# Equus caballus single-stranded DNA binding protein 1, mitochondrial (SSBP1)

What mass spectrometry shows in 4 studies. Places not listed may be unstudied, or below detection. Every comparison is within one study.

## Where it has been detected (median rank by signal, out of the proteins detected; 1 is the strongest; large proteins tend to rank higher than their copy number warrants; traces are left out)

- myofibroblasts [no. 1400 of 3200 (1 study)]
- right atrium [no. 1600 of 3900 (2 studies)]
- right ventricle [no. 1800 of 4600 (1 study)]
- left ventricle [no. 1700 of 3600 (2 studies, 1600 to 1800)]
- left atrium [no. 1600 of 3100 (3 studies, 640 to 1700)]